== Proteome of recruited macrophages sorted from the liver of LPS-stimulated wild-type mice [1-384 of 4616] ==

Recruited macrophages, which derive from blood monocytes rather than the resident Kupffer cell pool, were sorted from the livers of wild-type mice. These cells came from the LPS-stimulated wild-type arm of a study testing how interleukin-18 shapes liver and lung macrophages. LPS is a bacterial cell-wall component that activates macrophages through the receptor TLR4.

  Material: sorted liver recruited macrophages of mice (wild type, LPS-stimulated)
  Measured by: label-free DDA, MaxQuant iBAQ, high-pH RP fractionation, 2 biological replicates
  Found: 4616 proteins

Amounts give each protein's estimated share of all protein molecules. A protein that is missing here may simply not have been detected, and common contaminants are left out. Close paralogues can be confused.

1. Histone H4 (H4c1); 3.4%
2. Histone H2B type 1-F/J/L (H2bc7/H2bc3/Hist1h2bp/…); 3.4%, found in 1 of 2
3. Histone H2A type 1-H (H2ac12/H2ac4/Hist2h2aa1/…); 3.2%
4. Histone H3.3C (H3-5/H3c2/H3-3a/…); 2.6%
5. Histone H2B type 2-B (H2bc18/H2bc4/H2bc7/…); 2.4%, found in 1 of 2
6. Protein S100-A10 (S100a10); 1.7%
7. Histone H1.2 (H1-2); 1.3%
8. Thymosin beta-4 (Tmsb4x); 1%
9. Actin, cytoplasmic 2 (Actg1); 0.98%, found in 1 of 2
10. Annexin A2 (Anxa2); 0.95%
11. V-type proton ATPase 16 kDa proteolipid subunit c (Atp6v0c); 0.76%
12. Myosin light polypeptide 6 (Myl6); 0.64%
13. Large ribosomal subunit protein P2 (Rplp2); 0.62%
14. Histone H2A.Z (H2az1/H2az2); 0.56%
15. Myosin regulatory light chain 12B (Myl12b); 0.51%
16. Cytochrome b5 (Cyb5a); 0.51%
17. ADP/ATP translocase 2 (Slc25a5); 0.51%
18. galectin-3 (NP_001139425.1); 0.5%
19. Tubulin alpha-1B chain (Tuba1b); 0.5%
20. Glyceraldehyde-3-phosphate dehydrogenase (Gapdh); 0.46%
21. ATP synthase F(1) complex catalytic subunit beta, mitochondrial (Atp5f1b); 0.45%
22. Tubulin beta-4B chain (Tubb4b); 0.45%
23. Prelamin-A/C (Lmna); 0.44%
24. Calreticulin (Calr); 0.43%
25. Endoplasmic reticulum chaperone BiP (Hspa5); 0.41%
26. ATP synthase F(0) complex subunit e, mitochondrial (Atp5me); 0.37%
27. Non-selective voltage-gated ion channel VDAC1 (Vdac1); 0.37%
28. Myosin-9 (Myh9); 0.37%, found in 1 of 2
29. Ubiquitin-ribosomal protein eS31 fusion protein (Rps27a/Uba52/Ubb/…); 0.37%
30. Neutral cholesterol ester hydrolase 1 (Nceh1); 0.36%
31. Annexin A5 (Anxa5); 0.35%
32. Acid ceramidase (Asah1); 0.34%
33. ATP synthase peripheral stalk subunit d, mitochondrial (Atp5pd); 0.32%
34. Histone H1.5 (H1-5); 0.32%
35. ATP synthase F(1) complex subunit alpha, mitochondrial (Atp5f1a); 0.32%
36. Lysozyme C-2 (Lyz2); 0.32%
37. Core histone macro-H2A.1 (Macroh2a1); 0.32%
38. Vimentin (Vim); 0.31%
39. Non-selective voltage-gated ion channel VDAC2 (Vdac2); 0.3%
40. Large ribosomal subunit protein P1 (Rplp1); 0.3%
41. Histone H1.1 (H1-1); 0.29%
42. NADH-cytochrome b5 reductase 3 (Cyb5r3); 0.29%
43. ferritin light chain 1-like isoform 3 (XP_003945737.1); 0.29%
44. Protein S100-A11 (S100a11); 0.28%
45. High mobility group protein B1 (Hmgb1); 0.28%
46. Chitinase-like protein 3 (Chil3); 0.28%
47. Protein disulfide-isomerase A3 (Pdia3); 0.28%
48. Malate dehydrogenase, mitochondrial (Mdh2); 0.27%
49. Tropomyosin alpha-3 chain (Tpm3); 0.27%
50. Cell division control protein 42 homolog (Cdc42); 0.27%
51. Glutamate dehydrogenase 1, mitochondrial (Glud1); 0.26%
52. Large ribosomal subunit protein uL22 (Rpl17); 0.26%
53. Calnexin (Canx); 0.26%
54. 60S ribosomal protein L10a (NP_035417.2); 0.26%
55. Annexin A1 (Anxa1); 0.25%
56. Guanine nucleotide-binding protein G(i) subunit alpha-2 (Gnai2); 0.24%
57. F-actin-capping protein subunit alpha-2 (Capza2); 0.24%
58. NPC intracellular cholesterol transporter 2 (Npc2); 0.23%
59. Cofilin-1 (Cfl1); 0.23%
60. ATP synthase peripheral stalk subunit OSCP, mitochondrial (Atp5po); 0.23%
61. Endoplasmin (Hsp90b1); 0.22%
62. ATP synthase F(1) complex subunit delta, mitochondrial (Atp5f1d); 0.22%
63. Aquaporin-1 (Aqp1); 0.22%
64. Heat shock cognate 71 kDa protein (Hspa8); 0.22%
65. 3-ketoacyl-CoA thiolase, mitochondrial (Acaa2); 0.21%
66. Protein disulfide-isomerase (P4hb); 0.21%
67. Transforming protein RhoA (Rhoa); 0.21%
68. Small ribosomal subunit protein eS4 (Rps4x); 0.21%
69. receptor expression-enhancing protein 5 (NP_031900.3); 0.2%
70. Lysophosphatidylserine lipase ABHD12 (Abhd12); 0.2%
71. Heterogeneous nuclear ribonucleoprotein A3 (Hnrnpa3); 0.2%
72. Large ribosomal subunit protein uL11 (Rpl12); 0.19%
73. Cytochrome b-c1 complex subunit 9 (Uqcr10); 0.19%
74. Small ribosomal subunit protein uS13 (Rps18); 0.19%
75. Large ribosomal subunit protein eL18 (Rpl18); 0.19%
76. Rho-related GTP-binding protein RhoG (Rhog); 0.19%
77. Cytochrome c oxidase subunit 4 isoform 1, mitochondrial (Cox4i1); 0.19%
78. Galectin-1 (Lgals1); 0.18%
79. Cytochrome b-c1 complex subunit 2, mitochondrial (Uqcrc2); 0.18%
80. Large ribosomal subunit protein eL36 (Rpl36); 0.18%
81. 14-3-3 protein zeta/delta (Ywhaz); 0.18%
82. ATP synthase F(0) complex subunit f, mitochondrial (Atp5mf); 0.18%
83. Stomatin (Stom); 0.18%
84. Large ribosomal subunit protein uL10 (Rplp0); 0.18%
85. Cathepsin S (Ctss); 0.18%
86. Cytochrome c oxidase subunit 2 (Mtco2); 0.18%
87. Arachidonate 5-lipoxygenase-activating protein (Alox5ap); 0.17%
88. Calmodulin-1 (Calm1/Calml3); 0.17%
89. Peroxiredoxin-1 (Prdx1); 0.17%
90. Cytochrome b5 type B (Cyb5b); 0.17%
91. 60 kDa heat shock protein, mitochondrial (Hspd1); 0.16%
92. trypsin 10 precursor (NP_001034085.1); 0.16%
93. Ras-related protein Rap-1b (Rap1b); 0.16%
94. Guanine nucleotide-binding protein G(I)/G(S)/G(T) subunit beta-2 (Gnb2); 0.16%
95. Large ribosomal subunit protein eL6 (Rpl6); 0.16%
96. Trifunctional enzyme subunit alpha, mitochondrial (Hadha); 0.16%
97. Catalase (Cat); 0.16%
98. Electron transfer flavoprotein subunit beta (Etfb); 0.16%
99. Cytochrome c oxidase subunit 6C (Cox6c); 0.16%
100. ATP synthase F(0) complex subunit k, mitochondrial (Atp5mk); 0.16%
101. Peroxiredoxin-5, mitochondrial (Prdx5); 0.16%
102. Annexin A4 (Anxa4); 0.16%
103. Napsin-A (Napsa); 0.16%
104. Heterogeneous nuclear ribonucleoproteins A2/B1 (Hnrnpa2b1); 0.16%
105. Guanine nucleotide-binding protein G(I)/G(S)/G(O) subunit gamma-2 (Gng2); 0.15%
106. Ferritin heavy chain (Fth1); 0.15%
107. Cytochrome c oxidase subunit 6A1, mitochondrial (Cox6a1); 0.15%
108. CD9 antigen (Cd9); 0.15%
109. Cytochrome b-245 light chain (Cyba); 0.15%
110. Nucleophosmin (Npm1); 0.15%
111. Vesicle-associated membrane protein 3 (Vamp3); 0.15%
112. Cytochrome b-c1 complex subunit 1, mitochondrial (Uqcrc1); 0.15%
113. Reticulon-4 (Rtn4); 0.15%
114. Aldehyde dehydrogenase, mitochondrial (Aldh2); 0.15%
115. Profilin-1 (Pfn1); 0.15%
116. Small ribosomal subunit protein eS12 (Rps12); 0.15%
117. Histone H1.4 (H1-4); 0.15%
118. Large ribosomal subunit protein eL8 (Rpl7a); 0.15%
119. 3-ketoacyl-CoA thiolase A, peroxisomal (Acaa1a); 0.15%
120. ATP synthase F(0) complex subunit g, mitochondrial (Atp5mg); 0.14%
121. Dolichyl-diphosphooligosaccharide--protein glycosyltransferase subunit 2 (Rpn2); 0.14%
122. ATP synthase peripheral stalk subunit F6, mitochondrial (Atp5pf); 0.14%
123. Ras-related protein Rab-5C (Rab5c); 0.14%
124. Large ribosomal subunit protein eL15 (Rpl15); 0.14%
125. Trifunctional enzyme subunit beta, mitochondrial (Hadhb); 0.14%
126. Sideroflexin-3 (Sfxn3); 0.14%
127. myosin light chain, regulatory B-like (NP_080340.2); 0.14%
128. Integrin beta-2 (Itgb2); 0.14%
129. Transmembrane emp24 domain-containing protein 10 (Tmed10); 0.14%
130. Sodium/potassium-transporting ATPase subunit alpha-1 (Atp1a1); 0.14%
131. Large ribosomal subunit protein uL30 (Rpl7); 0.13%
132. Transmembrane protein 14C (Tmem14c); 0.13%
133. Microsomal glutathione S-transferase 1 (Mgst1); 0.13%
134. PRA1 family protein 3 (Arl6ip5); 0.13%
135. cytochrome b-c1 complex subunit 7 (NP_080495.1); 0.13%
136. Small ribosomal subunit protein uS19 (Rps15); 0.13%
137. clathrin light chain A isoform d (NP_001073855.1); 0.13%
138. Guanine nucleotide-binding protein G(I)/G(S)/G(O) subunit gamma-5 (Gng5); 0.13%
139. Secretory carrier-associated membrane protein 2 (Scamp2); 0.13%
140. 10 kDa heat shock protein, mitochondrial (Hspe1); 0.13%
141. Histone H1.0 (H1-0); 0.13%
142. Hippocalcin-like protein 1 (Hpcal1); 0.13%
143. Dipeptidyl peptidase 1 (Ctsc); 0.13%
144. Large ribosomal subunit protein uL4 (Rpl4); 0.13%
145. Vesicle-associated membrane protein 8 (Vamp8); 0.13%
146. Cytochrome c oxidase subunit 6B1 (Cox6b1); 0.13%
147. Protein disulfide-isomerase A6 (Pdia6); 0.13%
148. Translocon-associated protein subunit delta (Ssr4); 0.13%
149. Large ribosomal subunit protein eL27 (Rpl27); 0.13%
150. CD44 antigen (Cd44); 0.13%
151. Transitional endoplasmic reticulum ATPase (Vcp); 0.12%
152. filamin-A (NP_034357.2); 0.12%
153. Large ribosomal subunit protein eL14 (Rpl14); 0.12%
154. Small ribosomal subunit protein uS10 (Rps20); 0.12%
155. NADPH oxidase 2 (Cybb); 0.12%
156. Large ribosomal subunit protein uL15 (Rpl27a); 0.12%
157. High mobility group protein B2 (Hmgb2); 0.12%
158. NADH dehydrogenase [ubiquinone] 1 alpha subcomplex subunit 8 (Ndufa8); 0.12%
159. Peroxisomal multifunctional enzyme type 2 (Hsd17b4); 0.12%
160. Leucine-rich repeat-containing protein 59 (Lrrc59); 0.12%
161. Ras-related protein Rab-14 (Rab14); 0.12%
162. Ras-related C3 botulinum toxin substrate 1 (Rac1/Rac3); 0.12%
163. Tripeptidyl-peptidase 1 (Tpp1); 0.12%
164. Elongation factor 1-alpha 1 (Eef1a1); 0.12%
165. Lysosomal membrane ascorbate-dependent ferrireductase CYB561A3 (Cyb561a3); 0.12%
166. Myoferlin (Myof); 0.12%
167. Small ribosomal subunit protein eS8 (Rps8); 0.12%
168. Reticulon-3 (Rtn3); 0.12%
169. Prohibitin 1 (Phb1); 0.12%
170. Ras-related protein Rab-11B (Rab11b); 0.12%
171. Lymphocyte-specific protein 1 (Lsp1); 0.12%
172. NADH dehydrogenase [ubiquinone] 1 alpha subcomplex subunit 5 (Ndufa5); 0.12%
173. Large ribosomal subunit protein uL23 (Rpl23a); 0.12%
174. Cathepsin D (Ctsd); 0.11%
175. Dolichyl-diphosphooligosaccharide--protein glycosyltransferase subunit 1 (Rpn1); 0.11%
176. Neutrophil cytosol factor 2 (Ncf2); 0.11%
177. Large ribosomal subunit protein uL29 (Rpl35); 0.11%
178. Protein-glutamine gamma-glutamyltransferase 2 (Tgm2); 0.11%
179. Fatty acid-binding protein, liver (Fabp1); 0.11%
180. Ras-related protein Rab-32 (Rab32); 0.11%
181. Large ribosomal subunit protein eL19 (Rpl19); 0.11%
182. CDGSH iron-sulfur domain-containing protein 1 (Cisd1); 0.11%
183. Moesin (Msn); 0.11%
184. Dolichyl-diphosphooligosaccharide--protein glycosyltransferase 48 kDa subunit (Ddost); 0.11%
185. Small ribosomal subunit protein uS7 (Rps5); 0.11%
186. Glutathione S-transferase 3, mitochondrial (Mgst3); 0.11%
187. Isochorismatase domain-containing protein 2A (Isoc2a); 0.11%
188. Peptidyl-prolyl cis-trans isomerase B (Ppib); 0.1%
189. Lamin-B1 (Lmnb1); 0.1%
190. Peptidyl-prolyl cis-trans isomerase A (Ppia); 0.1%
191. Synaptogyrin-2 (Syngr2); 0.1%
192. ADP-ribosylation factor 3 (Arf3/Arf1); 0.1%
193. Membrane-associated progesterone receptor component 1 (Pgrmc1); 0.1%
194. Enhancer of rudimentary homolog (Erh); 0.1%
195. Transgelin-2 (Tagln2); 0.1%
196. Acetyl-CoA acetyltransferase, mitochondrial (Acat1); 0.1%
197. syntaxin-7 (NP_058077.2); 0.1%
198. Rho GDP-dissociation inhibitor 1 (Arhgdia); 0.1%
199. cytochrome c oxidase subunit 5B, mitochondrial-like (XP_001475467.1); 0.099%
200. Prenylcysteine oxidase 1 (Pcyox1); 0.099%
201. Synaptosomal-associated protein 23 (Snap23); 0.099%
202. V-type proton ATPase subunit G 1 (Atp6v1g1); 0.099%
203. NADH dehydrogenase [ubiquinone] 1 beta subcomplex subunit 4 (Ndufb4); 0.098%
204. Small ribosomal subunit protein eS17 (Rps17); 0.098%
205. Myeloid-associated differentiation marker (Myadm); 0.097%
206. Receptor-type tyrosine-protein phosphatase C (Ptprc); 0.097%
207. Carnitine O-palmitoyltransferase 1, liver isoform (Cpt1a); 0.097%
208. Protein disulfide-isomerase A4 (Pdia4); 0.096%
209. Cytochrome c oxidase subunit NDUFA4 (Ndufa4); 0.095%
210. Large ribosomal subunit protein uL16 (Rpl10/Rpl10l); 0.095%
211. F-actin-capping protein subunit beta (Capzb); 0.095%
212. ATP synthase F(1) complex subunit gamma, mitochondrial (Atp5f1c); 0.095%
213. Gelsolin (Gsn); 0.094%
214. Small ribosomal subunit protein eS28 (Rps28); 0.094%
215. Fructose-bisphosphate aldolase A (Aldoa); 0.094%
216. Proteolipid protein 2 (Plp2); 0.093%
217. Cytochrome c1, heme protein, mitochondrial (Cyc1); 0.093%
218. Serum paraoxonase/arylesterase 2 (Pon2); 0.093%
219. 3-ketoacyl-CoA thiolase B, peroxisomal (Acaa1b); 0.092%
220. Prohibitin-2 (Phb2); 0.092%
221. Ragulator complex protein LAMTOR3 (Lamtor3); 0.092%
222. Ras-related protein Rab-2A (Rab2a); 0.092%
223. Stress-70 protein, mitochondrial (Hspa9); 0.092%
224. Ras GTPase-activating-like protein IQGAP1 (Iqgap1); 0.091%
225. Pulmonary surfactant-associated protein B (Sftpb); 0.091%
226. Small ribosomal subunit protein eS25 (Rps25); 0.091%
227. Synaptic vesicle membrane protein VAT-1 homolog (Vat1); 0.091%
228. Adenylyl cyclase-associated protein 1 (Cap1); 0.09%
229. Mitochondrial import receptor subunit TOM22 homolog (Tomm22); 0.089%
230. Aldehyde dehydrogenase family 3 member A2 (Aldh3a2); 0.088%
231. Protein transport protein Sec61 subunit gamma (Sec61g); 0.088%
232. Succinate dehydrogenase [ubiquinone] flavoprotein subunit, mitochondrial (Sdha); 0.088%
233. Delta(3,5)-Delta(2,4)-dienoyl-CoA isomerase, mitochondrial (Ech1); 0.087%
234. Voltage-gated hydrogen channel 1 (Hvcn1); 0.087%
235. Serum paraoxonase/lactonase 3 (Pon3); 0.087%
236. Aconitate hydratase, mitochondrial (Aco2); 0.086%
237. Mitochondrial fission 1 protein (Fis1); 0.086%
238. Actin, cytoplasmic 1 (Actb); 0.086%
239. Tubulin beta-5 chain (Tubb5); 0.086%
240. Succinate--CoA ligase [ADP/GDP-forming] subunit alpha, mitochondrial (Suclg1); 0.086%
241. Large ribosomal subunit protein uL2 (Rpl8); 0.086%
242. High affinity immunoglobulin epsilon receptor subunit gamma (Fcer1g); 0.085%
243. Small ribosomal subunit protein uS5 (Rps2); 0.085%
244. hemoglobin subunit alpha (NP_032244.2); 0.085%
245. Small ribosomal subunit protein eS1 (Rps3a); 0.085%
246. 2-oxoglutarate dehydrogenase complex component E1 (Ogdh); 0.084%
247. Nucleoside diphosphate kinase B (Nme2); 0.084%
248. F-actin-capping protein subunit alpha-1 (NP_033927.2); 0.084%
249. Calcineurin B homologous protein 1 (Chp1); 0.083%
250. ADP-ribosylation factor-like protein 8B (Arl8b); 0.082%
251. Small ribosomal subunit protein uS15 (Rps13); 0.082%
252. Y-box-binding protein 1 (Ybx1); 0.081%
253. Annexin A6 (Anxa6); 0.081%
254. Alpha-ketoglutarate dehydrogenase component 4 (Kgd4); 0.08%
255. Ras-related protein Rab-7a (Rab7a); 0.08%
256. Heme oxygenase 2 (Hmox2); 0.08%
257. Dehydrogenase/reductase SDR family member 7B (Dhrs7b); 0.08%
258. Large ribosomal subunit protein eL20 (Rpl18a); 0.08%
259. 3-beta-hydroxysteroid-Delta(8),Delta(7)-isomerase (Ebp); 0.079%
260. Cytochrome b-c1 complex subunit Rieske, mitochondrial (Uqcrfs1); 0.079%
261. Small ribosomal subunit protein uS4 (Rps9); 0.079%
262. Electron transfer flavoprotein subunit alpha, mitochondrial (Etfa); 0.079%
263. Sodium/potassium-transporting ATPase subunit beta-3 (Atp1b3); 0.079%
264. Non-selective voltage-gated ion channel VDAC3 (Vdac3); 0.078%
265. SH3 domain-binding glutamic acid-rich-like protein 3 (Sh3bgrl3); 0.078%
266. complement component 1 Q subcomponent-binding protein, mitochondrial (NP_031599.2); 0.078%
267. Large ribosomal subunit protein uL3 (Rpl3); 0.077%
268. UDP-glucuronosyltransferase 1A7 (Ugt1a7); 0.077%
269. Estradiol 17-beta-dehydrogenase 11 (Hsd17b11); 0.077%
270. Large ribosomal subunit protein eL24 (Rpl24); 0.077%
271. Small nuclear ribonucleoprotein Sm D3 (Snrpd3); 0.077%
272. Large ribosomal subunit protein eL32 (Rpl32); 0.077%
273. MICOS complex subunit MIC13 (Micos13); 0.076%
274. Thioredoxin (Txn); 0.076%
275. Glutathione peroxidase 1 (Gpx1); 0.075%
276. Leukocyte surface antigen CD47 (Cd47); 0.075%
277. Heat shock protein HSP 90-beta (Hsp90ab1); 0.075%
278. Surfeit locus protein 4 (Surf4); 0.075%
279. Plastin-2 (Lcp1); 0.074%, found in 1 of 2
280. Heme-binding protein 1 (Hebp1); 0.074%
281. Dihydrolipoyl dehydrogenase, mitochondrial (Dld); 0.073%
282. Extended synaptotagmin-1 (Esyt1); 0.073%
283. Cytochrome b-c1 complex subunit 6, mitochondrial (Uqcrh); 0.072%
284. T-cell, immune regulator 1 (NP_001161256.1); 0.071%
285. Isocitrate dehydrogenase [NADP], mitochondrial (Idh2); 0.071%
286. Integrin beta-1 (Itgb1); 0.071%
287. Small ribosomal subunit protein eS19 (Rps19); 0.071%
288. H-2 class I histocompatibility antigen, K-B alpha chain (H2-K1); 0.07%
289. Cathepsin Z (Ctsz); 0.07%
290. Acyl carrier protein, mitochondrial (Ndufab1); 0.07%
291. Barrier-to-autointegration factor (Banf1); 0.07%
292. Ras-related protein Rab-10 (Rab10); 0.069%
293. Guanine nucleotide-binding protein G(I)/G(S)/G(T) subunit beta-1 (Gnb1); 0.069%
294. Membrane-associated progesterone receptor component 2 (Pgrmc2); 0.069%
295. macrophage-capping protein (NP_001258344.1); 0.069%
296. Annexin A11 (Anxa11); 0.069%
297. H-2 class I histocompatibility antigen, D-B alpha chain (H2-D1); 0.069%
298. Cation-dependent mannose-6-phosphate receptor (M6pr); 0.068%
299. Integrin alpha-X (Itgax); 0.068%
300. V-type proton ATPase subunit B, brain isoform (Atp6v1b2); 0.067%
301. Succinate dehydrogenase [ubiquinone] iron-sulfur subunit, mitochondrial (Sdhb); 0.067%
302. Cytochrome c oxidase subunit 7A2, mitochondrial (Cox7a2); 0.067%
303. Vesicle-associated membrane protein-associated protein A (Vapa); 0.067%
304. Clathrin heavy chain 1 (Cltc); 0.067%
305. Citrate synthase, mitochondrial (Cs); 0.066%
306. macrosialin precursor (NP_033983.1); 0.066%
307. Prostaglandin G/H synthase 1 (Ptgs1); 0.066%
308. Very-long-chain 3-oxoacyl-CoA reductase (Hsd17b12); 0.066%
309. ADP-ribosylation factor-like protein 8A (Arl8a); 0.066%
310. Carbamoyl-phosphate synthase [ammonia], mitochondrial (Cps1); 0.066%
311. Elongation factor Tu, mitochondrial (Tufm); 0.066%
312. Vesicular integral-membrane protein VIP36 (Lman2); 0.065%
313. Actin-related protein 2/3 complex subunit 1B (Arpc1b); 0.065%
314. Secretory carrier-associated membrane protein 3 (Scamp3); 0.065%
315. Heterogeneous nuclear ribonucleoprotein K (Hnrnpk); 0.065%
316. Coactosin-like protein (Cotl1); 0.065%
317. High mobility group protein HMG-I/HMG-Y (Hmga1); 0.065%
318. Golgi-associated plant pathogenesis-related protein 1 (Glipr2); 0.065%
319. Fibronectin (Fn1); 0.065%
320. Ras-related protein Rab-1B (Rab1b); 0.064%
321. Heterogeneous nuclear ribonucleoprotein F (Hnrnpf); 0.064%
322. Histone H1.3 (H1-3); 0.064%
323. Ras-related protein Rap-2b (Rap2b); 0.064%
324. Actin-related protein 3 (Actr3); 0.064%
325. Small ribosomal subunit protein uS11 (Rps14); 0.063%
326. Mitochondrial import receptor subunit TOM40 homolog (Tomm40); 0.063%
327. CDGSH iron-sulfur domain-containing protein 2 (Cisd2); 0.063%
328. 5'-nucleotidase (Nt5e); 0.063%
329. Small ribosomal subunit protein uS17 (Rps11); 0.063%
330. Short-chain specific acyl-CoA dehydrogenase, mitochondrial (Acads); 0.062%
331. Small ribosomal subunit protein eS26 (Rps26); 0.062%
332. NADH dehydrogenase [ubiquinone] flavoprotein 2, mitochondrial (Ndufv2); 0.062%
333. Long-chain-fatty-acid--CoA ligase 1 (Acsl1); 0.062%
334. Regulator of chromosome condensation (Rcc1); 0.062%
335. Lysosome-associated membrane glycoprotein 1 (Lamp1); 0.062%
336. MICOS complex subunit Mic19 (Chchd3); 0.062%
337. Sialoadhesin (Siglec1); 0.062%
338. 3-hydroxyacyl-CoA dehydrogenase type-2 (NP_058043.3); 0.062%
339. NADH dehydrogenase [ubiquinone] 1 beta subcomplex subunit 9 (Ndufb9); 0.061%
340. CD81 antigen (Cd81); 0.06%
341. Prosaposin (Psap); 0.06%
342. Long-chain specific acyl-CoA dehydrogenase, mitochondrial (Acadl); 0.06%
343. Glycosylated lysosomal membrane protein (Glmp); 0.06%
344. Small ribosomal subunit protein eS27 (Rps27); 0.06%
345. Sulfide:quinone oxidoreductase, mitochondrial (Sqor); 0.058%
346. Sterol carrier protein 2 (Scp2); 0.058%
347. Acyl-CoA-binding protein (Dbi); 0.058%
348. Endoplasmic reticulum resident protein 29 (Erp29); 0.058%
349. MICOS complex subunit Mic60 (Immt); 0.058%
350. Nascent polypeptide-associated complex subunit alpha, muscle-specific form (Naca); 0.057%
351. Alpha-enolase (Eno1); 0.057%
352. NADH dehydrogenase [ubiquinone] 1 alpha subcomplex subunit 13 (Ndufa13); 0.057%
353. Synaptophysin-like protein 1 (Sypl1); 0.057%
354. Cytochrome c, somatic (Cycs); 0.057%
355. C-type lectin domain family 7 member A (NP_064392.2); 0.057%
356. Small ribosomal subunit protein uS9 (Rps16); 0.057%
357. Poly(rC)-binding protein 1 (Pcbp1); 0.057%
358. Small ribosomal subunit protein eS21 (Rps21); 0.056%
359. Heterogeneous nuclear ribonucleoprotein U (Hnrnpu); 0.056%
360. Tropomodulin-3 (Tmod3); 0.056%
361. Talin-1 (Tln1); 0.055%
362. Small ribosomal subunit protein eS24 (Rps24); 0.055%
363. Small ribosomal subunit protein uS3 (Rps3); 0.055%
364. Small ribosomal subunit protein uS14 (Rps29); 0.055%
365. Nucleosome assembly protein 1-like 1 (Nap1l1); 0.055%
366. Lysosome membrane protein 2 (Scarb2); 0.055%
367. Aldehyde dehydrogenase family 3 member B1 (Aldh3b1); 0.055%
368. Transmembrane emp24 domain-containing protein 9 (Tmed9); 0.055%
369. Peroxiredoxin-4 (Prdx4); 0.054%
370. Large ribosomal subunit protein uL24 (Rpl26); 0.054%
371. Ubiquitin-like FUBI-ribosomal protein eS30 fusion protein (Fau); 0.054%
372. Lysosome-associated membrane glycoprotein 2 (Lamp2); 0.054%
373. Polyunsaturated fatty acid 5-lipoxygenase (Alox5); 0.054%
374. Superoxide dismutase [Mn], mitochondrial (Sod2); 0.054%
375. Guanine nucleotide-binding protein G(i) subunit alpha-3 (Gnai3); 0.053%
376. Tropomyosin alpha-4 chain (Tpm4); 0.053%
377. Large ribosomal subunit protein uL6 (Rpl9); 0.053%
378. Small ribosomal subunit protein eS10 (Rps10); 0.053%
379. Protein Niban 1 (Niban1); 0.053%
380. DnaJ homolog subfamily B member 11 (Dnajb11); 0.052%
381. Large ribosomal subunit protein eL21 (Rpl21); 0.052%
382. Monoglyceride lipase (Mgll); 0.052%
383. Succinate dehydrogenase cytochrome b560 subunit, mitochondrial (Sdhc); 0.052%
384. Transmembrane protein 256 (Tmem256); 0.052%

Histones, S100 proteins, actin, annexins and ATP synthase subunits sit at the top, as expected for a whole-cell lysate. Macrophage markers such as lysozyme C-2, galectin-3, chitinase-like protein 3 and ferritin light chain are prominent.